Salmo salar TCO2 Transcobalamin-2

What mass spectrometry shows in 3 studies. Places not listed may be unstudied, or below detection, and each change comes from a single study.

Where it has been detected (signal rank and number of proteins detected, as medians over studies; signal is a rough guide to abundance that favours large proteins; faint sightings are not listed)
blood plasma — no. 260 of 370 (1 study)
blood serum — no. 280 of 440 (1 study)
pituitary gland — no. 5700 of 9400 (1 study)